== Acinetobacter baumannii ATCC 17978 proteome after sub-inhibitory 6-polyaminosteroid 4f ==

Compound 4f is a synthetic analogue of squalamine, a cationic aminosterol that disrupts bacterial membranes, with a modified polyamine side chain. Exponential-phase Acinetobacter baumannii ATCC 17978 cultures were exposed for 2 h to one quarter of the minimal inhibitory concentration of 4f, or left untreated. Whole-cell soluble proteins were then compared by label-free LC-MS/MS.

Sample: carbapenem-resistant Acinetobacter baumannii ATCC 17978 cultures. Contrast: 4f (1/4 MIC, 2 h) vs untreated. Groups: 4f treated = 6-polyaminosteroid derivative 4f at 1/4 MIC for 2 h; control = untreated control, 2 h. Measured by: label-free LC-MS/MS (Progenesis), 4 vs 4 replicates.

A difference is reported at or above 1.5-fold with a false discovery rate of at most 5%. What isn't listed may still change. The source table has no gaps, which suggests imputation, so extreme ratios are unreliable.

Of 835 proteins tested, 5 were higher and none lower in “4f treated” than in “control”.

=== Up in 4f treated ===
  ABYAL3560 – conserved hypothetical protein — 7.3-fold, q=0.03
  ABYAL2001 – conserved hypothetical protein — 5.4-fold, q=0.003
  ABYAL2091 – fragment of putative membrane fusion protein (AdeA-like) (part 1) — 4.1-fold, q=0.003
  ABYAL2090 – fragment of putative membrane fusion protein (AdeA-like) (part 2) — 3.8-fold, q=0.003
  ABYAL0561 – conserved hypothetical protein — 3-fold, q=0.008

Two fragments annotated as an AdeA-like membrane fusion protein rise together and probably derive from one gene. This protein is the periplasmic adaptor of an RND-type efflux pump, which fits a response to a membrane-active cationic compound. The other increased proteins are uncharacterized.